Title: Eukaryotic translation initiation factor eIF-1 (SUI1) in Saccharomyces cerevisiae

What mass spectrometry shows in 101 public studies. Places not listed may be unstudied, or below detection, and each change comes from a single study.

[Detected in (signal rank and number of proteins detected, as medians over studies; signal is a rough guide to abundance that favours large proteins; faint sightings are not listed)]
* cultured cells — no. 540 of 2900 (89 studies, middle half 360 to 820)
* colonies — no. 530 of 2500 (1 study)
* meiotic cells — no. 580 of 2600 (1 study)
* yeast bread (Triticum aestivum with Saccharomyces cerevisiae) — no. 720 of 1400 (1 study)

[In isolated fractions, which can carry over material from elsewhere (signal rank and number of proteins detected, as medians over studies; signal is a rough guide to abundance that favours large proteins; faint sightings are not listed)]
* cultured cells, 78,000 g pellet — no. 150 of 2800 (1 study)
* cultured cells, nucleus — no. 200 of 3300 (1 study)
* cultured cells, 24,000 g pellet — no. 220 of 3400 (1 study)
* cultured cells, cytosol — no. 200 of 2600 (1 study)
* cultured cells, soluble fraction — no. 260 of 2700 (3 studies, 250 to 360)
* cultured cells, 12,000 g pellet — no. 310 of 3600 (1 study)
* cultured cells, 1,000 g pellet — no. 360 of 3900 (1 study)
* cultured cells, 6,000 g pellet — no. 460 of 4000 (1 study)
* cultured cells, 3,000 g pellet — no. 480 of 3900 (1 study)
* cultured cells, insoluble fraction — no. 510 of 3000 (2 studies, 400 to 610)
* cultured cells, mitochondria — no. 640 of 2800 (2 studies, 530 to 750)
* cultured cells, crude membranes — no. 850 of 3500 (1 study)

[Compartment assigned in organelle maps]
* cytosol — yeast cells

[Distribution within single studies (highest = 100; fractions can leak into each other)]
* fractions of cultured cells: crude membranes 100, whole 99, ER membranes, Rtn1 immunoisolation 33, carbonate-washed membranes 33
* fractions of cultured cells: 30 kDa filter retentate 100, 50 kDa filter retentate 59, 100 kDa filter retentate 38
* fractions of cultured cells: 78,000 g pellet 100, cytosol 84, 24,000 g pellet 45, 1,000 g pellet 41, down to 6,000 g pellet 28

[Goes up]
* Saccharomyces cerevisiae P1 strain colonies grown 4 days on GMA medium; whi2 deletion vs wild type: 1.5x (n=3)
* Saccharomyces cerevisiae P1 strain colonies grown 4 days on GMA medium; psr1 psr2 double deletion vs wild type: 1.7x (n=3)
* mitochondria isolated from Saccharomyces cerevisiae YPH499 cells; 37 °C vs 23 °C in wild type: 1.5x (n=4)

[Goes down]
* wild-type Saccharomyces cerevisiae cells grown in SCD medium; tunicamycin (4 h) vs untreated: 1.5x (n=4)
* haploid Saccharomyces cerevisiae cells grown in SCD medium; prior heat shock vs no heat shock, 1 h glucose starvation with antimycin A: 1.6x (n=4)

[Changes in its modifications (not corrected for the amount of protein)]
* T15 phosphorylation (P32911): Saccharomyces cerevisiae wild-type cells grown in synthetic dextrose complete medium; nitrogen starvation vs exponential growth, wild type: 1.6x higher (n=6)